Proteome of human 293T cells 24 h after SARS-CoV-2 infection (1 to 421 of 7582)

Human embryonic kidney 293T cells, described in the study as the 293FT derivative, were infected with a Swedish clinical isolate of SARS-CoV-2 and harvested 24 hours later. Whole-cell proteins were labelled with TMTpro tags and measured by LC-MS/MS. The search included both human and SARS-CoV-2 protein sequences, so viral proteins can be quantified alongside host proteins.

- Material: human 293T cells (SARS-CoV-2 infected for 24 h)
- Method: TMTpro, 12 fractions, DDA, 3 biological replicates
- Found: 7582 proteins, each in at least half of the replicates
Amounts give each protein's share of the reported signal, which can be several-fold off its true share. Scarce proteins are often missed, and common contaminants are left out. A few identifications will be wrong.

- GAPDH – Glyceraldehyde-3-phosphate dehydrogenase  8900 ppm
- HSPA1B – Heat shock 70 kDa protein 1B  8800 ppm
- H4C1 – Histone H4  8700 ppm
- NCL – Nucleolin  6600 ppm
- NPM1 – Nucleophosmin  6300 ppm
- LDHB – L-lactate dehydrogenase B chain  6200 ppm
- EEF2 – Elongation factor 2  6100 ppm
- ENO1 – Alpha-enolase  5600 ppm
- HSPD1 – 60 kDa heat shock protein, mitochondrial  5500 ppm
- PKM – Pyruvate kinase PKM  5400 ppm
- PARP1 – Poly [ADP-ribose] polymerase 1  5300 ppm
- HNRNPU – Heterogeneous nuclear ribonucleoprotein U  5100 ppm
- PPIA – Peptidyl-prolyl cis-trans isomerase A  4500 ppm
- EEF1A1 – Elongation factor 1-alpha 1  4300 ppm
- HSP90AB1 – Heat shock protein HSP 90-beta  4200 ppm
- PRKDC – DNA-dependent protein kinase catalytic subunit  4200 ppm
- HNRNPM – Heterogeneous nuclear ribonucleoprotein M  4100 ppm
- FASN – Fatty acid synthase  4000 ppm
- VIM – Vimentin  3900 ppm
- ALDOA – Fructose-bisphosphate aldolase A  3800 ppm
- TPI1 – Triosephosphate isomerase  3600 ppm
- HSPA8 – Heat shock cognate 71 kDa protein  3400 ppm
- HSPA5 – Endoplasmic reticulum chaperone BiP  3400 ppm
- PGK1 – Phosphoglycerate kinase 1  3200 ppm
- CCT5 – T-complex protein 1 subunit epsilon  3000 ppm
- PRDX1 – Peroxiredoxin-1  3000 ppm
- HNRNPA2B1 – Heterogeneous nuclear ribonucleoproteins A2/B1  2900 ppm
- EEF1G – Elongation factor 1-gamma  2800 ppm
- DYNC1H1 – Cytoplasmic dynein 1 heavy chain 1  2600 ppm
- DDX21 – Nucleolar RNA helicase 2  2600 ppm
- HSPA9 – Stress-70 protein, mitochondrial  2600 ppm
- ACLY – ATP-citrate synthase  2500 ppm
- RPS11 – Small ribosomal subunit protein uS17  2500 ppm
- CCT8 – T-complex protein 1 subunit theta  2400 ppm
- SPTAN1 – Spectrin alpha chain, non-erythrocytic 1  2400 ppm
- LRPPRC – Leucine-rich PPR motif-containing protein, mitochondrial  2400 ppm
- RPL7 – Large ribosomal subunit protein uL30  2400 ppm
- RPS3A – Small ribosomal subunit protein eS1  2400 ppm
- RPL6 – Large ribosomal subunit protein eL6  2400 ppm
- HSPA4 – Heat shock 70 kDa protein 4  2400 ppm
- HSP90AA1 – Heat shock protein HSP 90-alpha  2400 ppm
- ATP5F1A – ATP synthase F(1) complex subunit alpha, mitochondrial  2400 ppm
- HSP90B1 – Endoplasmin  2400 ppm
- FLNA – Filamin-A  2300 ppm
- PDIA3 – Protein disulfide-isomerase A3  2300 ppm
- LMNB1 – Lamin-B1  2300 ppm
- P4HB – Protein disulfide-isomerase  2300 ppm
- YWHAE – 14-3-3 protein epsilon  2200 ppm
- CCT4 – T-complex protein 1 subunit delta  2200 ppm
- RPS2 – Small ribosomal subunit protein uS5  2200 ppm
- ILF3 – Interleukin enhancer-binding factor 3  2200 ppm
- RPL7A – Large ribosomal subunit protein eL8  2200 ppm
- RPS13 – Small ribosomal subunit protein uS15  2200 ppm
- HSPE1 – 10 kDa heat shock protein, mitochondrial  2200 ppm
- HNRNPK – Heterogeneous nuclear ribonucleoprotein K  2100 ppm
- HNRNPA1 – Heterogeneous nuclear ribonucleoprotein A1  2100 ppm
- XRCC5 – X-ray repair cross-complementing protein 5  2100 ppm
- AHNAK – Neuroblast differentiation-associated protein AHNAK  2100 ppm
- RPS3 – Small ribosomal subunit protein uS3  2000 ppm
- CCT2 – T-complex protein 1 subunit beta  1900 ppm
- STIP1 – Stress-induced-phosphoprotein 1  1900 ppm
- RPS16 – Small ribosomal subunit protein uS9  1900 ppm
- EIF4G1 – Eukaryotic translation initiation factor 4 gamma 1  1900 ppm
- RPL4 – Large ribosomal subunit protein uL4  1900 ppm
- YWHAZ – 14-3-3 protein zeta/delta  1900 ppm
- CCT7 – T-complex protein 1 subunit eta  1800 ppm
- HMGB1 – High mobility group protein B1  1800 ppm
- SFPQ – Splicing factor, proline- and glutamine-rich  1800 ppm
- XRCC6 – X-ray repair cross-complementing protein 6  1800 ppm
- LDHA – L-lactate dehydrogenase A chain  1800 ppm
- MYH9 – Myosin-9  1800 ppm
- DHX9 – ATP-dependent RNA helicase A  1700 ppm
- RPL3 – Large ribosomal subunit protein uL3  1700 ppm
- MATR3 – Matrin-3  1700 ppm
- PDIA4 – Protein disulfide-isomerase A4  1700 ppm
- HNRNPA3 – Heterogeneous nuclear ribonucleoprotein A3  1700 ppm
- SPTBN1 – Spectrin beta chain, non-erythrocytic 1  1700 ppm
- PA2G4 – Proliferation-associated protein 2G4  1700 ppm
- EIF4A1 – Eukaryotic initiation factor 4A-I  1600 ppm
- HNRNPC – Heterogeneous nuclear ribonucleoproteins C1/C2  1600 ppm
- VDAC1 – Non-selective voltage-gated ion channel VDAC1  1600 ppm
- FLNB – Filamin-B  1600 ppm
- UBA1 – Ubiquitin-like modifier-activating enzyme 1  1600 ppm
- CCT3 – T-complex protein 1 subunit gamma  1600 ppm
- CALR – Calreticulin  1600 ppm
- SNRNP200 – U5 small nuclear ribonucleoprotein 200 kDa helicase  1600 ppm
- HNRNPL – Heterogeneous nuclear ribonucleoprotein L  1600 ppm
- CCT6A – T-complex protein 1 subunit zeta  1600 ppm
- SUPT16H – FACT complex subunit SPT16  1600 ppm
- PPA1 – Inorganic pyrophosphatase  1500 ppm
- RPS9 – Small ribosomal subunit protein uS4  1500 ppm
- ANXA6 – Annexin A6  1500 ppm
- EPRS1 – Bifunctional glutamate/proline--tRNA ligase  1500 ppm
- DDX5 – Probable ATP-dependent RNA helicase DDX5  1500 ppm
- ATP5F1B – ATP synthase F(1) complex subunit beta, mitochondrial  1500 ppm
- RSL1D1 – Ribosomal L1 domain-containing protein 1  1500 ppm
- RPL10A – Large ribosomal subunit protein uL1  1500 ppm
- CLTC – Clathrin heavy chain 1  1500 ppm
- PRDX2 – Peroxiredoxin-2  1500 ppm
- VCL – Vinculin  1500 ppm
- TOP2A – DNA topoisomerase 2-alpha  1500 ppm
- PLS3 – Plastin-3  1500 ppm
- FKBP4 – Peptidyl-prolyl cis-trans isomerase FKBP4  1400 ppm
- RPL5 – Large ribosomal subunit protein uL18  1400 ppm
- RACK1 – Small ribosomal subunit protein RACK1  1400 ppm
- PPIB – Peptidyl-prolyl cis-trans isomerase B  1400 ppm
- PHB2 – Prohibitin-2  1400 ppm
- GPI – Glucose-6-phosphate isomerase  1400 ppm
- RPL12 – Large ribosomal subunit protein uL11  1400 ppm
- VDAC2 – Non-selective voltage-gated ion channel VDAC2  1400 ppm
- TUFM – Elongation factor Tu, mitochondrial  1400 ppm
- IGF2BP1 – Insulin-like growth factor 2 mRNA-binding protein 1  1400 ppm
- TRAP1 – Heat shock protein 75 kDa, mitochondrial  1400 ppm
- NONO – Non-POU domain-containing octamer-binding protein  1400 ppm
- IMPDH2 – Inosine-5'-monophosphate dehydrogenase 2  1400 ppm
- DDB1 – DNA damage-binding protein 1  1400 ppm
- RPS7 – Small ribosomal subunit protein eS7  1400 ppm
- TPR – Nucleoprotein TPR  1300 ppm
- MKI67 – Proliferation marker protein Ki-67  1300 ppm
- TKT – Transketolase  1300 ppm
- MDH1 – Malate dehydrogenase, cytoplasmic  1300 ppm
- SF3B1 – Splicing factor 3B subunit 1  1300 ppm
- KTN1 – Kinectin  1300 ppm
- TCP1 – T-complex protein 1 subunit alpha  1300 ppm
- NUDC – Nuclear migration protein nudC  1300 ppm
- HNRNPD – Heterogeneous nuclear ribonucleoprotein D0  1300 ppm
- MTHFD1 – C-1-tetrahydrofolate synthase, cytoplasmic  1300 ppm
- EIF3A – Eukaryotic translation initiation factor 3 subunit A  1300 ppm
- CANX – Calnexin  1300 ppm
- NOLC1 – Nucleolar and coiled-body phosphoprotein 1  1300 ppm
- RPL23A – Large ribosomal subunit protein uL23  1300 ppm
- KPNB1 – Importin subunit beta-1  1300 ppm
- HADHA – Trifunctional enzyme subunit alpha, mitochondrial  1300 ppm
- RAN – GTP-binding nuclear protein Ran  1300 ppm
- DDX3X – ATP-dependent RNA helicase DDX3X  1300 ppm
- AHCY – Adenosylhomocysteinase  1300 ppm
- PLEC – Plectin  1200 ppm
- PRPF8 – Pre-mRNA-processing-splicing factor 8  1200 ppm
- MDH2 – Malate dehydrogenase, mitochondrial  1200 ppm
- PFN1 – Profilin-1  1200 ppm
- TRIM28 – Transcription intermediary factor 1-beta  1200 ppm
- EEF1B2 – Elongation factor 1-beta  1200 ppm
- HNRNPAB – Heterogeneous nuclear ribonucleoprotein A/B  1200 ppm
- EFTUD2 – 116 kDa U5 small nuclear ribonucleoprotein component  1200 ppm
- DSP – Desmoplakin  1200 ppm
- CAND1 – Cullin-associated NEDD8-dissociated protein 1  1200 ppm
- PCNA – Proliferating cell nuclear antigen  1200 ppm
- GOT2 – Aspartate aminotransferase, mitochondrial  1200 ppm
- RPS19 – Small ribosomal subunit protein eS19  1200 ppm
- RPN1 – Dolichyl-diphosphooligosaccharide--protein glycosyltransferase subunit 1  1200 ppm
- HSPH1 – Heat shock protein 105 kDa  1200 ppm
- MYH10 – Myosin-10  1200 ppm
- UCHL1 – Ubiquitin carboxyl-terminal hydrolase isozyme L1  1200 ppm
- CSE1L – Exportin-2  1200 ppm
- SSB – Lupus La protein  1200 ppm
- TOP1 – DNA topoisomerase 1  1200 ppm
- CSDE1 – Cold shock domain-containing protein E1  1100 ppm
- PAICS – Bifunctional phosphoribosylaminoimidazole carboxylase/phosphoribosylaminoimidazole succinocarboxamide synthetase  1100 ppm
- CFL1 – Cofilin-1  1100 ppm
- CS – Citrate synthase, mitochondrial  1100 ppm
- RPS17 – Small ribosomal subunit protein eS17  1100 ppm
- VCP – Transitional endoplasmic reticulum ATPase  1100 ppm
- TCOF1 – Treacle protein  1100 ppm
- ATP2A2 – Sarcoplasmic/endoplasmic reticulum calcium ATPase 2  1100 ppm
- PTMA – Prothymosin alpha  1100 ppm
- PRDX3 – Thioredoxin-dependent peroxide reductase, mitochondrial  1100 ppm
- SERBP1 – SERPINE1 mRNA-binding protein 1  1100 ppm
- HNRNPR – Heterogeneous nuclear ribonucleoprotein R  1100 ppm
- RPLP0 – Large ribosomal subunit protein uL10  1100 ppm
- GART – Trifunctional purine biosynthetic protein adenosine-3  1100 ppm
- N – Nucleoprotein from Severe acute respiratory syndrome coronavirus 2  1100 ppm
- CKB – Creatine kinase B-type  1100 ppm
- SMC1A – Structural maintenance of chromosomes protein 1A  1100 ppm
- RANBP2 – E3 SUMO-protein ligase RanBP2  1100 ppm
- ANXA2 – Annexin A2  1100 ppm
- MYBBP1A – Myb-binding protein 1A  1100 ppm
- EIF5A – Eukaryotic translation initiation factor 5A-1  1100 ppm
- SHMT2 – Serine hydroxymethyltransferase, mitochondrial  1100 ppm
- RPLP2 – Large ribosomal subunit protein P2  1000 ppm
- RPL19 – Large ribosomal subunit protein eL19  1000 ppm
- DHX15 – ATP-dependent RNA helicase DHX15  1000 ppm
- ABCE1 – ATP-binding cassette sub-family E member 1  1000 ppm
- MCM4 – DNA replication licensing factor MCM4  1000 ppm
- RARS1 – Arginine--tRNA ligase, cytoplasmic  1000 ppm
- NUMA1 – Nuclear mitotic apparatus protein 1  1000 ppm
- PARK7 – Parkinson disease protein 7  1000 ppm
- GCN1 – Stalled ribosome sensor GCN1  1000 ppm
- ILF2 – Interleukin enhancer-binding factor 2  1000 ppm
- IMMT – MICOS complex subunit MIC60  990 ppm
- ACTC1 – Actin, alpha cardiac muscle 1  990 ppm
- ALDH18A1 – Delta-1-pyrroline-5-carboxylate synthase  980 ppm
- NASP – Nuclear autoantigenic sperm protein  980 ppm
- STRAP – Serine-threonine kinase receptor-associated protein  970 ppm
- RUVBL2 – RuvB-like 2  970 ppm
- EIF3B – Eukaryotic translation initiation factor 3 subunit B  960 ppm
- SMC3 – Structural maintenance of chromosomes protein 3  960 ppm
- EIF2S3 – Eukaryotic translation initiation factor 2 subunit 3  950 ppm
- RPL24 – Large ribosomal subunit protein eL24  950 ppm
- KARS1 – Lysine--tRNA ligase  950 ppm
- IQGAP1 – Ras GTPase-activating-like protein IQGAP1  940 ppm
- RANGAP1 – Ran GTPase-activating protein 1  940 ppm
- PTBP1 – Polypyrimidine tract-binding protein 1  940 ppm
- ACTN4 – Alpha-actinin-4  920 ppm
- EIF3C – Eukaryotic translation initiation factor 3 subunit C  920 ppm
- HNRNPDL – Heterogeneous nuclear ribonucleoprotein D-like  920 ppm
- SF3B3 – Splicing factor 3B subunit 3  920 ppm
- HYOU1 – Hypoxia up-regulated protein 1  920 ppm
- PPP2R1A – Serine/threonine-protein phosphatase 2A 65 kDa regulatory subunit A alpha isoform  910 ppm
- KHSRP – Far upstream element-binding protein 2  910 ppm
- ACAT1 – Acetyl-CoA acetyltransferase, mitochondrial  910 ppm
- RPL21 – Large ribosomal subunit protein eL21  910 ppm
- SRSF3 – Serine/arginine-rich splicing factor 3  910 ppm
- LARS1 – Leucine--tRNA ligase, cytoplasmic  910 ppm
- PSMD2 – 26S proteasome non-ATPase regulatory subunit 2  900 ppm
- GTF2I – General transcription factor II-I  890 ppm
- PRMT1 – Protein arginine N-methyltransferase 1  890 ppm
- ATP1A1 – Sodium/potassium-transporting ATPase subunit alpha-1  890 ppm
- PSMA3 – Proteasome subunit alpha type-3  890 ppm
- NOP56 – Nucleolar protein 56  890 ppm
- CHD4 – Chromodomain-helicase-DNA-binding protein 4  880 ppm
- SLC25A3 – Solute carrier family 25 member 3  870 ppm
- PSMD1 – 26S proteasome non-ATPase regulatory subunit 1  870 ppm
- GDI2 – Rab GDP dissociation inhibitor beta  860 ppm
- HSD17B4 – Peroxisomal multifunctional enzyme type 2  860 ppm
- SDHA – Succinate dehydrogenase [ubiquinone] flavoprotein subunit, mitochondrial  860 ppm
- PGD – 6-phosphogluconate dehydrogenase, decarboxylating  860 ppm
- PRKCSH – Glucosidase 2 subunit beta  850 ppm
- GANAB – Neutral alpha-glucosidase AB  850 ppm
- TFRC – Transferrin receptor protein 1  850 ppm
- RRBP1 – Ribosome-binding protein 1  840 ppm
- RANBP1 – Ran-specific GTPase-activating protein  840 ppm
- BCLAF1 – Bcl-2-associated transcription factor 1  830 ppm
- COPA – Coatomer subunit alpha  830 ppm
- PDCD6IP – Programmed cell death 6-interacting protein  830 ppm
- LMNA – Prelamin-A/C  830 ppm
- ATIC – Bifunctional purine biosynthesis protein ATIC  830 ppm
- HDLBP – Vigilin  820 ppm
- NAA15 – N-alpha-acetyltransferase 15, NatA auxiliary subunit  820 ppm
- RPL34 – Large ribosomal subunit protein eL34  820 ppm
- IPO5 – Importin-5  820 ppm
- IARS1 – Isoleucine--tRNA ligase, cytoplasmic  820 ppm
- RBM14 – RNA-binding protein 14  820 ppm
- MCM6 – DNA replication licensing factor MCM6  820 ppm
- CALM3 – Calmodulin-3  820 ppm
- DDX17 – Probable ATP-dependent RNA helicase DDX17  820 ppm
- LRRC59 – Leucine-rich repeat-containing protein 59  820 ppm
- SMARCA5 – SWI/SNF-related matrix-associated actin-dependent regulator of chromatin subfamily A member 5  820 ppm
- H2AC20 – Histone H2A type 2-C  810 ppm
- AKR1B1 – Aldo-keto reductase family 1 member B1  810 ppm
- MACROH2A1 – Core histone macro-H2A.1  810 ppm
- ATP5PO – ATP synthase peripheral stalk subunit OSCP, mitochondrial  810 ppm
- HNRNPA0 – Heterogeneous nuclear ribonucleoprotein A0  810 ppm
- ATP5IF1 – ATPase inhibitor, mitochondrial  810 ppm
- RPL8 – Large ribosomal subunit protein uL2  800 ppm
- RPL28 – Large ribosomal subunit protein eL28  800 ppm
- TLN1 – Talin-1  800 ppm
- EIF3L – Eukaryotic translation initiation factor 3 subunit L  790 ppm
- SF3B2 – Splicing factor 3B subunit 2  790 ppm
- ADAR – Double-stranded RNA-specific adenosine deaminase  790 ppm
- LMNB2 – Lamin-B2  790 ppm
- OAT – Ornithine aminotransferase, mitochondrial  790 ppm
- VDAC3 – Non-selective voltage-gated ion channel VDAC3  790 ppm
- RCC2 – Protein RCC2  780 ppm
- QARS1 – Glutamine--tRNA ligase  780 ppm
- TPT1 – Translationally-controlled tumor protein  780 ppm
- G3BP1 – Ras GTPase-activating protein-binding protein 1  780 ppm
- NUP93 – Nuclear pore complex protein Nup93  780 ppm
- RPL13A – Large ribosomal subunit protein uL13  780 ppm
- PSMD11 – 26S proteasome non-ATPase regulatory subunit 11  770 ppm
- ECHS1 – Enoyl-CoA hydratase, mitochondrial  770 ppm
- NPEPPS – Puromycin-sensitive aminopeptidase  770 ppm
- AARS1 – Alanine--tRNA ligase, cytoplasmic  770 ppm
- SNRPD2 – Small nuclear ribonucleoprotein Sm D2  760 ppm
- RBMX – RNA-binding motif protein, X chromosome  760 ppm
- SYNCRIP – Heterogeneous nuclear ribonucleoprotein Q  760 ppm
- EIF3D – Eukaryotic translation initiation factor 3 subunit D  760 ppm
- CKAP5 – Cytoskeleton-associated protein 5  760 ppm
- DDX1 – ATP-dependent RNA helicase DDX1  760 ppm
- COPB1 – Coatomer subunit beta  760 ppm
- SND1 – Staphylococcal nuclease domain-containing protein 1  750 ppm
- TARS1 – Threonine--tRNA ligase 1, cytoplasmic  750 ppm
- GARS1 – Glycine--tRNA ligase  740 ppm
- SF3A1 – Splicing factor 3A subunit 1  740 ppm
- MCM7 – DNA replication licensing factor MCM7  740 ppm
- NOP2 – 28S rRNA (cytosine(4447)-C(5))-methyltransferase  740 ppm
- RPL35A – Large ribosomal subunit protein eL33  740 ppm
- ANP32A – Acidic leucine-rich nuclear phosphoprotein 32 family member A  740 ppm
- EIF4A3 – Eukaryotic initiation factor 4A-III  740 ppm
- MCM5 – DNA replication licensing factor MCM5  730 ppm
- RPS6 – Small ribosomal subunit protein eS6  730 ppm
- RPL10 – Large ribosomal subunit protein uL16  730 ppm
- PRPF19 – Pre-mRNA-processing factor 19  720 ppm
- PDCD11 – Protein RRP5 homolog  720 ppm
- TOMM70 – Mitochondrial import receptor subunit TOM70  720 ppm
- TFAM – Transcription factor A, mitochondrial  720 ppm
- ATP5F1C – ATP synthase F(1) complex subunit gamma, mitochondrial  710 ppm
- CACYBP – Calcyclin-binding protein  710 ppm
- UPF1 – Regulator of nonsense transcripts 1  710 ppm
- DHX30 – ATP-dependent RNA helicase DHX30  710 ppm
- MCM3 – DNA replication licensing factor MCM3  710 ppm
- MAP4 – Microtubule-associated protein 4  710 ppm
- BCAP31 – B-cell receptor-associated protein 31  710 ppm
- DARS1 – Aspartate--tRNA ligase, cytoplasmic  710 ppm
- RPL23 – Large ribosomal subunit protein uL14  700 ppm
- RPS10 – Small ribosomal subunit protein eS10  700 ppm
- RPS4X – Small ribosomal subunit protein eS4, X isoform  690 ppm
- HNRNPH1 – Heterogeneous nuclear ribonucleoprotein H  690 ppm
- CAP1 – Adenylyl cyclase-associated protein 1  690 ppm
- PHGDH – D-3-phosphoglycerate dehydrogenase  690 ppm
- LTA4H – Leukotriene A-4 hydrolase  690 ppm
- XPO1 – Exportin-1  690 ppm
- SMC2 – Structural maintenance of chromosomes protein 2  680 ppm
- YARS1 – Tyrosine--tRNA ligase, cytoplasmic  680 ppm
- EZR – Ezrin  680 ppm
- CTTN – Src substrate cortactin  670 ppm
- CKAP4 – Cytoskeleton-associated protein 4  670 ppm
- BZW1 – eIF5-mimic protein 2  670 ppm
- RPL15 – Large ribosomal subunit protein eL15  670 ppm
- RPL9 – Large ribosomal subunit protein uL6  670 ppm
- NUP205 – Nuclear pore complex protein Nup205  660 ppm
- COPB2 – Coatomer subunit beta'  660 ppm
- RUVBL1 – RuvB-like 1  660 ppm
- ADH5 – Alcohol dehydrogenase class-3  660 ppm
- EIF5B – Eukaryotic translation initiation factor 5B  660 ppm
- RALY – RNA-binding protein Raly  660 ppm
- EIF3G – Eukaryotic translation initiation factor 3 subunit G  650 ppm
- PYGL – Glycogen phosphorylase, liver form  650 ppm
- PSMD3 – 26S proteasome non-ATPase regulatory subunit 3  650 ppm
- PGAM1 – Phosphoglycerate mutase 1  650 ppm
- RRM1 – Ribonucleoside-diphosphate reductase large subunit  640 ppm
- HUWE1 – E3 ubiquitin-protein ligase HUWE1  640 ppm
- NAT10 – RNA cytidine acetyltransferase  640 ppm
- PSMC3 – 26S proteasome regulatory subunit 6A  640 ppm
- MARS1 – Methionine--tRNA ligase, cytoplasmic  640 ppm
- PDHA1 – Pyruvate dehydrogenase E1 component subunit alpha, somatic form, mitochondrial  640 ppm
- LONP1 – Lon protease homolog, mitochondrial  630 ppm
- MCM2 – DNA replication licensing factor MCM2  630 ppm
- RPL26 – Large ribosomal subunit protein uL24  630 ppm
- EIF3I – Eukaryotic translation initiation factor 3 subunit I  630 ppm
- CCAR2 – Cell cycle and apoptosis regulator protein 2  630 ppm
- SARS1 – Serine--tRNA ligase, cytoplasmic  630 ppm
- CDC5L – Cell division cycle 5-like protein  630 ppm
- MAT2A – S-adenosylmethionine synthase isoform type-2  630 ppm
- TUBB – Tubulin beta chain  630 ppm
- TXNDC5 – Thioredoxin domain-containing protein 5  630 ppm
- FBL – rRNA 2'-O-methyltransferase fibrillarin  630 ppm
- RTCB – RNA-splicing ligase RtcB homolog  630 ppm
- TALDO1 – Transaldolase  620 ppm
- UGGT1 – UDP-glucose:glycoprotein glucosyltransferase 1  620 ppm
- BSG – Basigin  620 ppm
- GLO1 – Lactoylglutathione lyase  620 ppm
- RPL13 – Large ribosomal subunit protein eL13  610 ppm
- FKBP3 – Peptidyl-prolyl cis-trans isomerase FKBP3  610 ppm
- PDIA6 – Protein disulfide-isomerase A6  600 ppm
- ARHGDIA – Rho GDP-dissociation inhibitor 1  600 ppm
- PSMA1 – Proteasome subunit alpha type-1  600 ppm
- VARS1 – Valine--tRNA ligase  600 ppm
- RPL17 – Large ribosomal subunit protein uL22  600 ppm
- PSMA7 – Proteasome subunit alpha type-7  600 ppm
- PHB1 – Prohibitin 1  600 ppm
- RRP1B – Ribosomal RNA processing protein 1 homolog B  590 ppm
- ST13 – Hsc70-interacting protein  590 ppm
- EIF4B – Eukaryotic translation initiation factor 4B  590 ppm
- RPS20 – Small ribosomal subunit protein uS10  590 ppm
- FARSB – Phenylalanine--tRNA ligase beta subunit  590 ppm
- RAD50 – DNA repair protein RAD50  590 ppm
- SAE1 – SUMO-activating enzyme subunit 1  590 ppm
- LBR – Delta(14)-sterol reductase LBR  590 ppm
- DLD – Dihydrolipoyl dehydrogenase, mitochondrial  580 ppm
- GSTP1 – Glutathione S-transferase P  580 ppm
- USP5 – Ubiquitin carboxyl-terminal hydrolase 5  580 ppm
- SERPINH1 – Serpin H1  580 ppm
- RPL11 – Large ribosomal subunit protein uL5  580 ppm
- U2AF2 – Splicing factor U2AF 65 kDa subunit  580 ppm
- RPA1 – Replication protein A 70 kDa DNA-binding subunit  580 ppm
- RPS18 – Small ribosomal subunit protein uS13  580 ppm
- SMC4 – Structural maintenance of chromosomes protein 4  580 ppm
- DDX18 – ATP-dependent RNA helicase DDX18  580 ppm
- TAGLN2 – Transgelin-2  570 ppm
- PUF60 – Poly(U)-binding-splicing factor PUF60  570 ppm
- HEATR1 – HEAT repeat-containing protein 1  570 ppm
- DNAJA1 – DnaJ homolog subfamily A member 1  570 ppm
- PSMD6 – 26S proteasome non-ATPase regulatory subunit 6  570 ppm
- KIF5B – Kinesin-1 heavy chain  570 ppm
- CAPRIN1 – Caprin-1  560 ppm
- EBNA1BP2 – Probable rRNA-processing protein EBP2  560 ppm
- ELAVL1 – ELAV-like protein 1  560 ppm
- RPL27A – Large ribosomal subunit protein uL15  560 ppm
- ACO2 – Aconitate hydratase, mitochondrial  560 ppm
- RPS14 – Small ribosomal subunit protein uS11  560 ppm
- RPL14 – Large ribosomal subunit protein eL14  560 ppm
- UBAP2L – Ubiquitin-associated protein 2-like  560 ppm
- IDH3A – Isocitrate dehydrogenase [NAD] subunit alpha, mitochondrial  560 ppm
- SSRP1 – FACT complex subunit SSRP1  560 ppm
- OLA1 – Obg-like ATPase 1  550 ppm
- RPL37 – Large ribosomal subunit protein eL37  550 ppm
- PRDX6 – Peroxiredoxin-6  550 ppm
- APRT – Adenine phosphoribosyltransferase  550 ppm
- MAPK4 – Mitogen-activated protein kinase 4  550 ppm
- RPL35 – Large ribosomal subunit protein uL29  550 ppm
- DDX46 – Probable ATP-dependent RNA helicase DDX46  550 ppm
- DIS3 – Exosome complex exonuclease RRP44  550 ppm
- SOD1 – Superoxide dismutase [Cu-Zn]  550 ppm
- SLC25A5 – ADP/ATP translocase 2  550 ppm
- PSMA6 – Proteasome subunit alpha type-6  550 ppm
- SUB1 – Activated RNA polymerase II transcriptional coactivator p15  540 ppm
- HMGB2 – High mobility group protein B2  540 ppm
- UQCRC1 – Cytochrome b-c1 complex subunit 1, mitochondrial  540 ppm
- ARCN1 – Coatomer subunit delta  540 ppm
- EIF2S1 – Eukaryotic translation initiation factor 2 subunit 1  540 ppm
- ZMPSTE24 – CAAX prenyl protease 1 homolog  540 ppm
- RPL27 – Large ribosomal subunit protein eL27  540 ppm
- UQCRC2 – Cytochrome b-c1 complex subunit 2, mitochondrial  540 ppm
- RPS15A – Small ribosomal subunit protein uS8  530 ppm
- NOC2L – Nucleolar complex protein 2 homolog  530 ppm
- MDN1 – Midasin  530 ppm
- ETF1 – Eukaryotic peptide chain release factor subunit 1  530 ppm
- SRRT – Serrate RNA effector molecule homolog  530 ppm
- PSIP1 – PC4 and SFRS1-interacting protein  530 ppm
- AHSA1 – Activator of 90 kDa heat shock protein ATPase homolog 1  530 ppm
- PSAT1 – Phosphoserine aminotransferase  530 ppm

The top of the list is almost identical to uninfected 293T cells, led by glycolytic enzymes, heat shock proteins, histone H4 and nucleolar proteins. Viral proteins make up only a small part of the measured signal at this time point. The study describes the three replicates per group as technical replicates of the LC-MS/MS assay.